**SIPA1 Signal-induced proliferation-associated protein 1 in Homo sapiens (entries 1 to 246 of 492)**

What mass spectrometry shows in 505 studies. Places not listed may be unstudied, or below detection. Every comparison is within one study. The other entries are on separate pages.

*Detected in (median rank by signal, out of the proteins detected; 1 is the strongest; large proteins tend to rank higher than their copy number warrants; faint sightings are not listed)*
• HEL cells; rank 65 of 5500 (1 study)
• KM12SM cells; rank 300 of 6700 (1 study)
• olfactory bulb; rank 260 of 3300 (1 study)
• MUTZ-3 cells; rank 470 of 4200 (1 study)
• meninges; rank 460 of 3100 (1 study)
• RCC4 cells; rank 760 of 6300 (1 study)
• B cells; rank 530 of 2900 (3 studies, 340 to 590)
• umbilical cord blood; rank 480 of 2200 (1 study)
• brainstem; rank 680 of 4000 (1 study)
• olfactory mucosa; rank 650 of 3300 (1 study)
• epidermal keratinocytes; rank 700 of 3400 (2 studies, 180 to 1200)
• KM12C cells; rank 1000 of 6800 (1 study)
• fibroblasts; rank 970 of 6000 (4 studies, 560 to 3200)
• cholangiocytes; rank 1100 of 7500 (1 study)
• AML blasts; rank 1000 of 5800 (2 studies, 840 to 1200)
• iPSC-derived microglia; rank 1200 of 6500 (3 studies, 1000 to 1700)
• cerebral cortex; rank 1100 of 6100 (2 studies, 860 to 1400)
• naive B cells; rank 840 of 3300 (2 studies, 380 to 1300)
• transplanted colon organoids; rank 1000 of 4700 (1 study)
• blood neutrophils; rank 920 of 3800 (9 studies, middle half 850 to 1100)
• intermediate monocytes; rank 990 of 4100 (1 study)
• head and neck squamous cell carcinoma tumor; rank 1500 of 9200 (1 study)
• colon goblet cells; rank 1300 of 6800 (1 study)
• colon organoids; rank 1400 of 7500 (1 study)
• peripheral blood mononuclear cells; rank 1300 of 5900 (5 studies, 450 to 2900)
• endothelial colony forming cells; rank 1600 of 8300 (1 study)
• CD34+ hematopoietic stem/progenitor cells; rank 1400 of 7000 (1 study)
• 1BR3-hTERT cells; rank 1500 of 7400 (1 study)
• RS4;11 cells; rank 1300 of 5800 (1 study)
• H441 cells; rank 1600 of 7700 (2 studies, 1400 to 1800)
• neutrophils; rank 1000 of 3100 (4 studies, 510 to 1400)
• TEX cells; rank 1500 of 6800 (1 study)
• CD4+ T cells; rank 1600 of 7700 (3 studies, 1500 to 2900)
• KBM-7 cells; rank 1600 of 7500 (1 study)
• CD3+ T cells; rank 1100 of 3100 (1 study)
• melanoma; rank 1700 of 7400 (2 studies)
• CD8+ T cells; rank 980 of 2400 (2 studies, 410 to 1500)
• skull; rank 1400 of 5100 (1 study)
• kidney endothelial cells; rank 1900 of 8500 (1 study)
• lung endothelial cells; rank 1900 of 8500 (1 study)
• lymphoma cell lines; rank 2000 of 9100 (1 study)
• KG-1 cells; rank 1700 of 6000 (1 study)
• myocardium; rank 1700 of 6000 (1 study)
• CD34+ bone marrow cells; rank 1400 of 4100 (1 study)
• brain endothelial cells; rank 2100 of 8500 (1 study)
• cardiac endothelial cells; rank 2100 of 8400 (1 study)
• CD4+CCR6+ T cells; rank 1600 of 5000 (1 study)
• ME-1 cells; rank 1800 of 5800 (1 study)
• naive T cells; rank 1700 of 5400 (1 study)
• AML cells; rank 1800 of 6000 (3 studies, 1400 to 3000)
• colorectal adenoma; rank 1900 of 6300 (2 studies, 1700 to 2100)
• liver sinusoidal endothelial cells; rank 2000 of 6800 (1 study)
• OCI-AML5 cells; rank 1800 of 5900 (1 study)
• vertebra; rank 1800 of 5700 (1 study)
• carotid atherosclerotic plaque; rank 1600 of 4400 (1 study)
• SK-BR-3 cells; rank 1800 of 5700 (2 studies, 350 to 3300)
• SEM cells; rank 2200 of 8100 (1 study)
• memory T cells; rank 1800 of 5500 (1 study)
• skin fibroblasts; rank 1700 of 4500 (5 studies, 310 to 4200)
• CD8+ CAR-T cells; rank 2000 of 6400 (1 study)
• iPSC-derived macrophages; rank 1800 of 5300 (3 studies, 1100 to 1900)
• coronary artery endothelial cells; rank 1700 of 4800 (1 study)
• bronchoalveolar lavage fluid; rank 1700 of 4600 (1 study)
• NCI-H23 cells; rank 1900 of 5400 (2 studies, 1500 to 2300)
• dermal fibroblasts; rank 1900 of 5700 (4 studies, 1000 to 4900)
• spleen; rank 1500 of 3200 (1 study)
• SKM-1 cells; rank 2000 of 6000 (1 study)
• cultured adipocytes; rank 2000 of 6000 (1 study)
• low-density neutrophils; rank 1500 of 3200 (1 study)
• DU145 cells; rank 2000 of 6200 (2 studies, 1000 to 3100)
• skeletal muscle fibers; rank 1500 of 3200 (1 study)
• OCI-AML2 cells; rank 1900 of 5200 (2 studies, 1600 to 2200)
• conventional CD4+ T cells; rank 1400 of 3000 (1 study)
• NALM-6 cells; rank 2400 of 8100 (1 study)
• ovarian tumor; rank 2400 of 8100 (2 studies, 1900 to 2900)
• KG-1a cells; rank 2000 of 6000 (1 study)
• mobilized peripheral blood CD34+ cells; rank 2400 of 8300 (1 study)
• interventricular septum; rank 2000 of 5400 (1 study)
• macrophages; rank 1600 of 3600 (2 studies, 1300 to 1900)
• gingival crevicular fluid (Homo sapiens with microbial community); rank 1300 of 2500 (1 study)
• ERα-CALUX cells; rank 1900 of 4700 (1 study)
• aortic endothelial cells; rank 2500 of 8600 (1 study)
• ML-2 cells; rank 2100 of 5800 (1 study)
• LM2 cells; rank 2400 of 7400 (1 study)
• OCI-AML3 cells; rank 2000 of 5200 (2 studies)
• tonsil; rank 2000 of 5000 (1 study)
• monocytes; rank 1500 of 3000 (3 studies, 620 to 1600)
• PLB-985 cells; rank 2200 of 5900 (1 study)
• bone marrow; rank 1800 of 3800 (2 studies, 1200 to 2300)
• U937 cells; rank 2300 of 6400 (3 studies, 1700 to 2500)
• OVCAR-8 cells; rank 2300 of 6300 (2 studies, 1800 to 2800)
• Hep3B2.1-7 cells; rank 2300 of 6600 (1 study)
• monocyte-derived macrophages; rank 2200 of 5700 (7 studies, 730 to 3600)
• MCF7 cells; rank 2400 of 6800 (6 studies, 1100 to 5500)
• liver endothelial cells; rank 2600 of 8400 (1 study)
• breast tumor; rank 2200 of 5800 (2 studies, 1400 to 3000)
• MM6 cells; rank 2200 of 5900 (1 study)
• THP-1 cells (Homo sapiens with Semliki Forest virus); rank 2000 of 4900 (1 study)
• regulatory T cells; rank 1600 of 3100 (1 study)
• EOL-1 cells; rank 2200 of 5900 (1 study)
• HUVEC; rank 2500 of 7500 (4 studies, 1900 to 3700)
• AsPC-1 cells; rank 2400 of 6700 (1 study)
• leukemic stem/progenitor cells; rank 2600 of 7800 (1 study)
• pleura; rank 2200 of 5500 (1 study)
• high-grade glioma; rank 2000 of 4600 (1 study)
• HL-60 cells; rank 2200 of 5700 (3 studies, 2000 to 2600)
• granulosa cells; rank 2000 of 4600 (2 studies, 770 to 3200)
• dermal microvascular endothelial cells; rank 2400 of 6500 (1 study)
• Mono-Mac-6 cells; rank 2300 of 6000 (1 study)
• chronic lymphocytic leukemia cells; rank 1800 of 3600 (2 studies, 1800 to 1900)
• bone marrow mesenchymal stem cells; rank 1900 of 4000 (1 study)
• HFFF2 cells; rank 2500 of 6700 (1 study)
• synovial fibroblasts; rank 2400 of 6000 (1 study)
• tumor; rank 2500 of 6200 (1 study)
• blood outgrowth endothelial cells; rank 2800 of 8300 (1 study)
• monocyte-derived mature dendritic cells (Homo sapiens with Human alphaherpesvirus 1); rank 1900 of 3900 (1 study)
• SW1990 cells; rank 2600 of 7000 (1 study)
• skull bone marrow; rank 2100 of 4300 (1 study)
• lung; rank 2700 of 7300 (4 studies, 590 to 3000)
• U1 cells (Homo sapiens with Human immunodeficiency virus 1); rank 2500 of 6400 (1 study)
• brain microvascular endothelial cells; rank 2200 of 4900 (5 studies, 810 to 2600)
• T cells; rank 2000 of 3900 (6 studies, 600 to 2800)
• SW1710 cells; rank 1600 of 2500 (1 study)
• pelvis; rank 2300 of 5400 (1 study)
• OCI-Ly1 cells; rank 2800 of 7900 (1 study)
• U2OS cells; rank 2700 of 7500 (8 studies, middle half 2300 to 3100)
• CD4+ CAR-T cells; rank 2300 of 5100 (1 study)
• SET-2 cells; rank 2500 of 5900 (1 study)
• HMC3 cells; rank 2900 of 8100 (2 studies, 2000 to 3800)
• MM.1S cells; rank 2700 of 6800 (5 studies, 1300 to 3800)
• astrocytes; rank 2200 of 4800 (2 studies, 740 to 3700)
• peripheral blood leukemia cells; rank 2500 of 5600 (3 studies, 2200 to 3000)
• peripheral blood AML blasts; rank 2400 of 5500 (1 study)
• left ventricle; rank 2700 of 6700 (2 studies, 2300 to 3100)
• vertebra bone marrow; rank 2400 of 5400 (1 study)
• A2780 cells; rank 2900 of 7600 (2 studies, 2800 to 2900)
• THP-1 cells; rank 2500 of 5500 (12 studies, middle half 2100 to 2700)
• microglia; rank 2800 of 7200 (1 study)
• placental villi (Homo sapiens with Zika virus); rank 1900 of 3200 (1 study)
• peripheral blood leukocytes; rank 2100 of 4100 (1 study)
• lung microvascular endothelial cells; rank 2300 of 4600 (1 study)
• colorectal tumor; rank 3400 of 10000 (1 study)
• LM3 cells; rank 2500 of 5300 (1 study)
• UPMM2 cells; rank 1900 of 3000 (1 study)
• ovarian clear cell carcinoma cells; rank 2700 of 6100 (1 study)
• NB4 cells; rank 2400 of 4900 (2 studies, 2100 to 2700)
• glioblastoma; rank 3100 of 8300 (2 studies, 1600 to 4700)
• DLD-1 cells; rank 3300 of 9300 (2 studies, 1900 to 4800)
• acute myeloid leukemia cells; rank 2300 of 4300 (1 study)
• TIG-3 cells; rank 2800 of 6700 (1 study)
• JeKo-1 cells; rank 2600 of 5500 (1 study)
• THP-1 macrophages; rank 2500 of 5200 (6 studies, 1900 to 3800)
• A375R cells; rank 2600 of 5600 (1 study)
• trophectoderm-like cells; rank 3300 of 8600 (1 study)
• SNU-423 cells; rank 2900 of 6600 (1 study)
• SD-1 cells; rank 2700 of 5700 (1 study)
• MV4-11 cells; rank 2900 of 6700 (5 studies, 850 to 3300)
• MD55A3 cells; rank 3100 of 7700 (1 study)
• MIA PaCa-2 cells; rank 3100 of 7700 (2 studies, 1000 to 5200)
• PSN1 cells; rank 3400 of 8900 (1 study)
• AC16 cells; rank 2900 of 6500 (2 studies, 1200 to 4600)
• UPMD2 cells; rank 2000 of 3200 (1 study)
• SCaBER cells; rank 2700 of 5400 (1 study)
• foreskin fibroblasts; rank 3100 of 7200 (1 study)
• SW620 cells; rank 3000 of 6800 (3 studies, 420 to 5400)
• MEL202 R625G-DEG cells; rank 3200 of 7900 (1 study)
• iPSC-derived astrocytes; rank 3000 of 6900 (3 studies, 700 to 4200)
• colon; rank 2800 of 5800 (2 studies, 1500 to 4100)
• blood platelets; rank 2400 of 4100 (1 study)
• occipital cortex; rank 2300 of 3800 (1 study)
• thymus; rank 2100 of 3100 (1 study)
• 22Rv1 cells; rank 2700 of 5100 (1 study)
• Ramos cells; rank 3000 of 6600 (3 studies, 2900 to 3600)
• T24 cells; rank 3300 of 7700 (2 studies, 2200 to 4500)
• HEL92.1.7 cells; rank 2900 of 5800 (1 study)
• prostate cancer cells; rank 3500 of 8400 (2 studies, 1700 to 5300)
• monocyte-derived mature dendritic cells; rank 2400 of 3800 (1 study)
• MelJuSo cells; rank 2700 of 5000 (2 studies, 2200 to 3300)
• fibroblasts (Homo sapiens with Murine respirovirus); rank 3300 of 7300 (1 study)
• NCI-H929 cells; rank 3500 of 8500 (1 study)
• HEK293A cells; rank 2500 of 4400 (1 study)
• MRC-5 cells; rank 3000 of 5900 (1 study)
• HCT116 cells; rank 3200 of 6700 (16 studies, middle half 2800 to 3800)
• K562 cells; rank 3200 of 6900 (17 studies, middle half 2500 to 3500)
• PL-21 cells; rank 2900 of 5700 (1 study)
• liver metastasis; rank 3300 of 7000 (1 study)
• WM239A cells; rank 3300 of 7200 (1 study)
• OE33 cells; rank 2900 of 5500 (1 study)
• Panc-1 cells; rank 3300 of 6800 (4 studies, 2500 to 3700)
• MCF10A cells; rank 3100 of 6300 (5 studies, 380 to 6300)
• liver; rank 2900 of 5400 (7 studies, 1500 to 4400)
• HT-1080 cells; rank 3600 of 8500 (2 studies, 2300 to 4900)
• pelvis bone marrow; rank 2900 of 5500 (1 study)
• pancreas; rank 2900 of 5500 (2 studies, 2000 to 3900)
• SNU-387 cells; rank 3200 of 6300 (2 studies, 2100 to 4200)
• dermal lymphatic endothelial cells; rank 2700 of 4600 (1 study)
• HEK293T cells; rank 3500 of 7600 (7 studies, 940 to 5900)
• UT-7 cells; rank 3100 of 5900 (1 study)
• LX-2 cells; rank 3400 of 7300 (2 studies, 2000 to 4800)
• neural stem cells; rank 3700 of 8400 (2 studies, 3300 to 4100)
• BJ-5ta cells; rank 3200 of 6400 (1 study)
• MRC-5 cells (Homo sapiens with Simian adenovirus Y25 with Severe acute respiratory syndrome coronavirus 2); rank 3100 of 5900 (1 study)
• umbilical vein endothelial cells; rank 3100 of 5900 (3 studies, 2200 to 3400)
• mesenchymal stem cells; rank 3400 of 6900 (2 studies, 3000 to 3700)
• MDA-MB-231 cells; rank 3200 of 6400 (15 studies, middle half 2200 to 3500)
• A549 cells (Homo sapiens with Influenza B virus); rank 3000 of 5300 (1 study)
• LPS141 cells; rank 3300 of 6600 (1 study)
• placenta barrier model; rank 3400 of 7000 (1 study)
• A375 cells; rank 3200 of 6100 (7 studies, 1100 to 5200)
• 1321N1 cells; rank 4300 of 11000 (1 study)
• EA.hy926 cells; rank 3700 of 7900 (2 studies, 3500 to 3800)
• iPSC-derived endothelial cells; rank 3400 of 6700 (1 study)
• LOUCY cells; rank 2500 of 3600 (1 study)
• HEK293 cells; rank 3700 of 7800 (12 studies, middle half 2700 to 4700)
• VCaP cells; rank 3300 of 6300 (2 studies, 2300 to 4300)
• Jurkat cells; rank 3600 of 7500 (7 studies, 2200 to 5200)
• MDA-MB-231-LM2 cells; rank 3100 of 5600 (1 study)
• SW480 cells; rank 3500 of 6900 (5 studies, 380 to 5300)
• AC16 cells (Homo sapiens with Severe acute respiratory syndrome coronavirus 2); rank 2800 of 4400 (1 study)
• choroid plexus organoids; rank 3300 of 6300 (1 study)
• breast; rank 3200 of 5900 (1 study)
• lung adenocarcinoma cells; rank 3600 of 7100 (2 studies, 3000 to 4100)
• bone marrow plasma cells; rank 3300 of 5900 (1 study)
• THP-1 macrophages (Homo sapiens with Vaccinia virus); rank 3600 of 7200 (1 study)
• NCI-H2030 cells; rank 3200 of 5600 (2 studies, 2900 to 3500)
• BT-549 cells; rank 3600 of 7000 (3 studies, 1100 to 4200)
• MOLM-13 cells; rank 3300 of 5800 (3 studies, 2600 to 4800)
• Kasumi-1 cells; rank 2900 of 4500 (3 studies, 2000 to 3500)
• Burkitt lymphoma tumor; rank 3000 of 4900 (1 study)
• QBI-293 cells; rank 3600 of 7000 (1 study)
• Ewing sarcoma cells; rank 3700 of 7300 (1 study)
• hTERT RPE-1 cells; rank 3900 of 7800 (2 studies, 3400 to 4300)
• DKFZ-BT66 cells; rank 3300 of 5700 (1 study)
• EBC-1 cells; rank 3700 of 7100 (1 study)
• brain; rank 3500 of 6300 (1 study)
• germinal vesicle oocytes; rank 3400 of 6000 (1 study)
• articular chondrocytes; rank 3800 of 7200 (1 study)
• BE(2)-C cells; rank 3800 of 7400 (1 study)
• HMy2.C1R cells; rank 3900 of 7700 (1 study)
• kidney tubular epithelial cells; rank 4300 of 9200 (1 study)
• cancer cell lines; rank 3800 of 7300 (1 study)
• COR-L24 cells; rank 4100 of 8500 (1 study)
• embryoid bodies; rank 3800 of 7200 (1 study)
• A-498 cells; rank 3900 of 7400 (1 study)
• SUM159PT cells; rank 3500 of 6000 (4 studies, 3300 to 4400)
• HFF-1 cells; rank 3300 of 5400 (3 studies, 1900 to 5700)